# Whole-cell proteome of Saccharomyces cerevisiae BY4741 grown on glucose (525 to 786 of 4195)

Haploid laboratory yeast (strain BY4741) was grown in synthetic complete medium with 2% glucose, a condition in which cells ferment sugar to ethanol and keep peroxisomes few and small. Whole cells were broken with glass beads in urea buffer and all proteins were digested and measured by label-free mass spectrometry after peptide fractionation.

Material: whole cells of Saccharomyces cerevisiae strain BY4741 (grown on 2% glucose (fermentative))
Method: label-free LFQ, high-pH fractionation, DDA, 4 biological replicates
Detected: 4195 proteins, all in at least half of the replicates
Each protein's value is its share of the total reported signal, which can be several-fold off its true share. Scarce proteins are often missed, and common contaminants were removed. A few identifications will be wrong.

Putative carboxymethylenebutenolidase (YDL086W): 0.042%; Citrate/oxoglutarate carrier protein (YHM2): 0.042%; Acetyl-coenzyme A synthetase 2 (ACS2): 0.041%; Ras-related protein SEC4 (SEC4): 0.041%; Oxysterol-binding protein homolog 4 (KES1): 0.041%; Histidine--tRNA ligase, mitochondrial (HTS1): 0.041%; Proteasome subunit alpha type-4 (PRE6): 0.041%; V-type proton ATPase subunit a, vacuolar isoform (VPH1): 0.041%; Nuclear and cytoplasmic polyadenylated RNA-binding protein PUB1 (PUB1): 0.041%; Eukaryotic translation initiation factor 1A (TIF11): 0.041%; Mitochondrial import receptor subunit TOM5 (TOM5): 0.041%; MYG1 protein YER156C (YER156C): 0.04%; Protein FMP16, mitochondrial (FMP16): 0.04%; 6-phosphogluconolactonase 3 (SOL3): 0.04%; Probable proteasome subunit alpha type-7 (PRE10): 0.04%; Protein transport protein SEC24 (SEC24): 0.04%; Acyl carrier protein, mitochondrial (ACP1): 0.04%; T-complex protein 1 subunit theta (CCT8): 0.04%; Tubulin-specific chaperone A (RBL2): 0.04%; Inosine-5'-monophosphate dehydrogenase 4 (IMD4): 0.04%; Clustered mitochondria protein 1 (CLU1): 0.039%; Dolichyl-phosphate-mannose--protein mannosyltransferase 1 (PMT1): 0.039%; 26S proteasome subunit RPT4 (RPT4): 0.039%; Adenosine 5'-monophosphoramidase HNT1 (HNT1): 0.039%; Eukaryotic translation initiation factor 5 (TIF5): 0.039%; Ferrochelatase, mitochondrial (HEM15): 0.039%; Succinate dehydrogenase [ubiquinone] cytochrome b subunit, mitochondrial (SDH3): 0.039%; Succinate--CoA ligase [ADP-forming] subunit beta, mitochondrial (LSC2): 0.039%; SAGA complex/NuA4 acetyltransferase complex subunit TRA1 (TRA1): 0.039%.
Adenylyl-sulfate kinase (MET14): 0.039%; Eukaryotic translation initiation factor 2 subunit alpha (SUI2): 0.039%; Dolichyl-diphosphooligosaccharide--protein glycosyltransferase subunit WBP1 (WBP1): 0.039%; NADH-cytochrome b5 reductase 1 (CBR1): 0.038%; Glutamine--fructose-6-phosphate aminotransferase [isomerizing] (GFA1): 0.038%; Clathrin light chain (CLC1): 0.038%; Glutathione S-transferase omega-like 2 (ECM4): 0.038%; Glycine cleavage system H protein, mitochondrial (GCV3): 0.038%; Nicotinate phosphoribosyltransferase (NPT1): 0.038%; High mobility group protein 1 (HMO1): 0.038%; Probable electron transfer flavoprotein subunit alpha, mitochondrial (AIM45): 0.038%; Cytochrome b-c1 complex subunit Rieske, mitochondrial (RIP1): 0.038%; La protein homolog (LHP1): 0.037%; Mitochondrial import receptor subunit TOM40 (TOM40): 0.037%; Carboxypeptidase Y (PRC1): 0.037%; Sterol-4-alpha-carboxylate 3-dehydrogenase ERG26, decarboxylating (ERG26): 0.037%; Protein transport protein SEC61 (SEC61): 0.037%; Homocitrate dehydratase, mitochondrial (ACO2): 0.037%; Phospho-2-dehydro-3-deoxyheptonate aldolase, phenylalanine-inhibited (ARO3): 0.037%; DNA-directed RNA polymerase I subunit RPA190 (RPA190): 0.037%; Sedoheptulose 1,7-bisphosphatase (SHB17): 0.037%; Tropomyosin-1 (TPM1): 0.036%; Maintenance of telomere capping protein 1 (MTC1): 0.036%; S-(hydroxymethyl)glutathione dehydrogenase (SFA1): 0.036%; Probable circularly permuted 1,3-beta-glucanase YJL171C (TOH1): 0.036%; Heat shock protein SSA3 (SSA3): 0.036%; Eukaryotic peptide chain release factor subunit 1 (SUP45): 0.036%; Peroxiredoxin TSA2 (TSA2): 0.036%; Coatomer subunit beta (SEC26): 0.036%.
26S proteasome regulatory subunit 4 homolog (RPT2): 0.035%; Glutathione reductase (GLR1): 0.035%; Protein SSO2 (SSO2): 0.035%; Importin subunit beta-4 (KAP123): 0.035%; Replication factor A protein 2 (RFA2): 0.035%; Mitochondrial import inner membrane translocase subunit TIM10 (TIM10): 0.035%; Coatomer subunit zeta (RET3): 0.035%; Cysteine--tRNA ligase (YNL247W): 0.035%; Succinate dehydrogenase [ubiquinone] iron-sulfur subunit, mitochondrial (SDH2): 0.035%; Mitochondrial import receptor subunit TOM22 (TOM22): 0.035%; Ras-like protein 2 (RAS2): 0.035%; Translation initiation factor RLI1 (RLI1): 0.034%; Probable dipeptidyl peptidase 3 (YOL057W): 0.034%; Pyrroline-5-carboxylate reductase (PRO3): 0.034%; 1,3-beta-glucanosyltransferase GAS1 (GAS1): 0.034%; Cytochrome c oxidase subunit 1 (COX1): 0.034%; DNA-directed RNA polymerases I, II, and III subunit RPABC3 (RPB8): 0.034%; Ceramide-binding protein SVF1 (SVF1): 0.034%; Large ribosomal subunit protein eL24B (RPL24B): 0.034%; Threonine dehydratase, mitochondrial (ILV1): 0.034%; Large ribosomal subunit protein uL11m (MRPL19): 0.033%; Mitochondrial import inner membrane translocase subunit TIM9 (TIM9): 0.033%; Eukaryotic translation initiation factor 5B (FUN12): 0.033%; Tubulin alpha-1 chain (TUB1): 0.033%; Meiotic sister chromatid recombination protein 1 (MSC1): 0.033%; S-formylglutathione hydrolase (YJL068C): 0.033%; Proteasome subunit alpha type-2 (PRE8): 0.033%; Altered inheritance rate of mitochondria protein 29 (AIM29): 0.033%; Uracil phosphoribosyltransferase (FUR1): 0.033%.
E3 ubiquitin-protein ligase RSP5 (RSP5): 0.033%; Ankyrin repeat-containing protein YGL242C (YGL242C): 0.033%; T-complex protein 1 subunit alpha (TCP1): 0.033%; Vacuolar transporter chaperone complex subunit 2 (VTC2): 0.033%; Aldehyde dehydrogenase 5, mitochondrial (ALD5): 0.033%; Prohibitin-1 (PHB1): 0.033%; Dihydrolipoyl dehydrogenase, mitochondrial (LPD1): 0.032%; Histone H3 (HHT1): 0.032%; 26S proteasome regulatory subunit 7 homolog (RPT1): 0.032%; Serine/threonine-protein kinase TOR1 (TOR1): 0.032%; Cell division control protein 12 (CDC12): 0.032%; Vacuolar serine-type carboxypeptidase ATG42 (ATG42): 0.032%; Actin-related protein 3 (ARP3): 0.032%; Ran-specific GTPase-activating protein 1 (YRB1): 0.032%; 26S proteasome regulatory subunit 6A (RPT5): 0.032%; Cytochrome c oxidase subunit 12, mitochondrial (COX12): 0.032%; Gamma-glutamyl phosphate reductase (PRO2): 0.032%; ATP synthase subunit H, mitochondrial (ATP14): 0.032%; F-actin-capping protein subunit beta (CAP2): 0.031%; Oxaloacetate tautomerase FMP41, mitochondrial (FMP41): 0.031%; Glutamine-dependent NAD(+) synthetase (QNS1): 0.031%; Eukaryotic translation initiation factor 3 subunit B (PRT1): 0.031%; Arginase (CAR1): 0.031%; Small ribosomal subunit protein uS5m (MRPS5): 0.031%; Serine/threonine-protein kinase HRK1 (HRK1): 0.031%; Multifunctional tryptophan biosynthesis protein (TRP3): 0.031%; Phosphoglucomutase 1 (PGM1): 0.031%; Uncharacterized glycosyl hydrolase YBR056W (YBR056W): 0.031%; Mitochondrial GTP/GDP carrier protein 1 (GGC1): 0.031%.
Thiosulfate sulfurtransferase TUM1 (TUM1): 0.031%; Protein arginine N-methyltransferase SFM1 (SFM1): 0.03%; F-actin-capping protein subunit alpha (CAP1): 0.03%; Proliferating cell nuclear antigen (POL30): 0.03%; N-terminal acetyltransferase A complex catalytic subunit ARD1 (ARD1): 0.03%; Diphosphomevalonate decarboxylase (MVD1): 0.03%; Proteasome subunit beta type-4 (PRE1): 0.03%; Protein THO1 (THO1): 0.03%; Uncharacterized protein YBR085C-A (YBR085C-A): 0.03%; eIF-2-alpha kinase activator GCN1 (GCN1): 0.03%; Family of serine hydrolases 1 (FSH1): 0.03%; Branched-chain-amino-acid aminotransferase, cytosolic (BAT2): 0.03%; C-1-tetrahydrofolate synthase, mitochondrial (MIS1): 0.03%; H/ACA ribonucleoprotein complex subunit CBF5 (CBF5): 0.03%; Eukaryotic translation initiation factor 2A (YGR054W): 0.03%; Superoxide dismutase 1 copper chaperone (CCS1): 0.03%; Arginine biosynthesis bifunctional protein ArgJ, mitochondrial (ARG7): 0.03%; Prolyl 3,4-dihydroxylase TPA1 (TPA1): 0.03%; Protein transport protein SEC31 (SEC31): 0.03%; Vacuolar protein sorting-associated protein 33 (VPS33): 0.029%; Non-histone chromosomal protein 6B (NHP6B): 0.029%; Mitochondrial import receptor subunit TOM70 (TOM70): 0.029%; Monothiol glutaredoxin-3 (GRX3): 0.029%; Nuclear polyadenylated RNA-binding protein 4 (HRP1): 0.029%; Protein transport protein SSS1 (SSS1): 0.029%; Importin subunit alpha (SRP1): 0.029%; Putative nitroreductase HBN1 (HBN1): 0.029%; GTP-binding protein YPT32/YPT11 (YPT32): 0.029%; Reduced viability upon starvation protein 167 (RVS167): 0.029%.
Vacuolar protein sorting/targeting protein VPS10 (PEP1): 0.029%; Actin-related protein 2/3 complex subunit 2 (ARC35): 0.029%; Coronin-like protein (CRN1): 0.029%; RPL42A SGDID:S000005106, Chr XIV from 331322-331325,331838-332154, Genome Release 64-4-1, Verified ORF, Ribosomal 60S subunit protein L42A (YNL162W): 0.029%; 26S proteasome regulatory subunit RPN7 (RPN7): 0.029%; Ubiquitin-conjugating enzyme variant MMS2 (MMS2): 0.029%; Protein YOP1 (YOP1): 0.029%; Methionine--tRNA ligase, cytoplasmic (MES1): 0.029%; Protein transport protein SEC13 (SEC13): 0.029%; ARS-binding factor 2, mitochondrial (ABF2): 0.029%; Uncharacterized SVF1-like protein YLR225C (YLR225C): 0.029%; Protein SIP18 (SIP18): 0.029%; Eukaryotic translation initiation factor 4E (CDC33): 0.029%; Reticulon-like protein 2 (RTN2): 0.028%; Signal recognition particle subunit SRP21 (SRP21): 0.028%; Glucose-6-phosphate 1-epimerase (YMR099C): 0.028%; Endoplasmic reticulum transmembrane helix translocase (SPF1): 0.028%; D-arabinono-1,4-lactone oxidase (ALO1): 0.028%; GTP-binding protein RHO1 (RHO1): 0.028%; NADPH-dependent 1-acyldihydroxyacetone phosphate reductase (AYR1): 0.028%; Thioredoxin-3, mitochondrial (TRX3): 0.028%; Large ribosomal subunit protein eL22A (RPL22A): 0.028%; T-complex protein 1 subunit gamma (CCT3): 0.028%; Eisosome protein 1 (EIS1): 0.028%; RuvB-like protein 2 (RVB2): 0.027%; NADPH-dependent aldehyde reductase ARI1 (ARI1): 0.027%; Cytochrome c1, heme protein, mitochondrial (CYT1): 0.027%; (R,R)-butanediol dehydrogenase (BDH1): 0.027%; Glutamate synthase [NADH] (GLT1): 0.027%.
Dolichyl-phosphate-mannose--protein mannosyltransferase 2 (PMT2): 0.027%; Guanine nucleotide exchange factor SRM1 (SRM1): 0.027%; Imidazole glycerol phosphate synthase hisHF (HIS7): 0.027%; Dihydroorotase (URA4): 0.027%; 26S proteasome regulatory subunit RPN13 (RPN13): 0.027%; ATP-dependent permease PDR12 (PDR12): 0.027%; Cytochrome c oxidase subunit 5B, mitochondrial (COX5B): 0.027%; Autophagy-related protein 33 (ATG33): 0.027%; Actin-regulating kinase 1 (ARK1): 0.027%; Homoaconitase, mitochondrial (LYS4): 0.027%; Actin-related protein 2/3 complex subunit 4 (ARC19): 0.027%; V-type proton ATPase subunit H (VMA13): 0.026%; V-type proton ATPase subunit D (VMA8): 0.026%; Cytochrome c oxidase subunit 4, mitochondrial (COX4): 0.026%; Glycolytic genes transcriptional activator GCR1 (GCR1): 0.026%; Deoxyhypusine hydroxylase (LIA1): 0.026%; MEMO1 family protein MHO1 (MHO1): 0.026%; [NU+] prion formation protein 1 (NEW1): 0.026%; 26S proteasome regulatory subunit RPN10 (RPN10): 0.026%; Eukaryotic translation initiation factor 3 subunit C (NIP1): 0.026%; 4-nitrophenylphosphatase (PHO13): 0.026%; Metal resistance protein YCF1 (YCF1): 0.026%; T-complex protein 1 subunit delta (CCT4): 0.026%; FACT complex subunit POB3 (POB3): 0.026%; Myosin tail region-interacting protein MTI1 (BBC1): 0.026%; Homocitrate synthase, mitochondrial (LYS21): 0.026%; Pyruvate dehydrogenase complex protein X component, mitochondrial (PDX1): 0.026%; Uncharacterized protein YHR138C (YHR138C): 0.026%; Saccharolysin (PRD1): 0.025%.
UBX domain-containing protein 1 (SHP1): 0.025%; Importin subunit beta-1 (KAP95): 0.025%; Cyclin-dependent kinase 1 (CDC28): 0.025%; Multisite-specific tRNA:(cytosine-C(5))-methyltransferase (NCL1): 0.025%; Cytochrome b-c1 complex subunit 8, mitochondrial (QCR8): 0.025%; V-type proton ATPase subunit d (VMA6): 0.025%; 5'-3' exoribonuclease 1 (XRN1): 0.025%; Retrograde regulation protein 2 (RTG2): 0.025%; ER degradation-enhancing alpha-mannosidase-like protein 1 (MNL1): 0.025%; 2-dehydropantoate 2-reductase (PAN5): 0.025%; Probable ATP-dependent kinase TDA10 (TDA10): 0.025%; CTP synthase 1 (URA7): 0.025%; Vacuolar protein sorting-associated protein 21 (VPS21): 0.025%; NAD(P)H-hydrate epimerase (NNR1): 0.025%; Coatomer subunit delta (RET2): 0.025%; Glutaredoxin-8 (GRX8): 0.025%; Uncharacterized protein YBR053C (YBR053C): 0.025%; Hsp90 co-chaperone AHA1 (AHA1): 0.025%; Leucine aminopeptidase 2 (LAP2): 0.025%; ADP-ribosylation factor 2 (ARF2): 0.025%; Dynein light chain 1, cytoplasmic (DYN2): 0.025%; Cytochrome c oxidase subunit 6, mitochondrial (COX6): 0.024%; IML2-like protein YKR018C (YKR018C): 0.024%; Proteasome subunit beta type-7 (PRE4): 0.024%; 26S proteasome regulatory subunit RPN9 (RPN9): 0.024%; Peptide methionine sulfoxide reductase (MXR1): 0.024%; Coatomer subunit gamma (SEC21): 0.024%; Heterotrimeric G protein gamma subunit GPG1 (GPG1): 0.024%; Hsp90 co-chaperone Cdc37 (CDC37): 0.024%.
Reduced viability upon starvation protein 161 (RVS161): 0.024%; Large ribosomal subunit protein uL24A (RPL26A): 0.024%; Nucleosome assembly protein (NAP1): 0.024%; Cell division control protein 10 (CDC10): 0.024%; Ubiquitin-binding protein CUE5 (CUE5): 0.024%; Pyridoxamine 5'-phosphate oxidase homolog (YPR172W): 0.024%; GrpE protein homolog, mitochondrial (MGE1): 0.024%; Calcium/calmodulin-dependent protein kinase I (CMK1): 0.024%; DNA-directed RNA polymerases I and III subunit RPAC1 (RPC40): 0.023%; ATP synthase subunit e, mitochondrial (TIM11): 0.023%; Fatty aldehyde dehydrogenase HFD1 (HFD1): 0.023%; ATP-dependent RNA helicase DBP2 (DBP2): 0.023%; Ubiquitin carboxyl-terminal hydrolase RPN11 (RPN11): 0.023%; rRNA biogenesis protein RRP5 (RRP5): 0.023%; Phosphomevalonate kinase (ERG8): 0.023%; Eukaryotic translation initiation factor 6 (TIF6): 0.023%; Polyphosphatase (PPX1): 0.023%; Glycerol-3-phosphate dehydrogenase [NAD(+)] 2, mitochondrial (GPD2): 0.023%; GPI transamidase component GPI16 (GPI16): 0.023%; Vacuolar protein sorting-associated protein 64 (VPS64): 0.023%; Eukaryotic translation initiation factor 3 subunit J (HCR1): 0.023%; ATP-dependent RNA helicase DHH1 (DHH1): 0.023%; Ubiquitin-conjugating enzyme E2 1 (UBC1): 0.023%; Peptidyl-prolyl cis-trans isomerase FPR2 (FPR2): 0.023%; Vacuolar protein sorting-associated protein 4 (VPS4): 0.023%; Monoglyceride lipase (YJU3): 0.023%; T-complex protein 1 subunit eta (CCT7): 0.023%; Mitochondrial import inner membrane translocase subunit TIM44 (TIM44): 0.023%; ATPase-stabilizing factor 15 kDa protein (STF2): 0.023%.
Nucleoporin NUP2 (NUP2): 0.023%.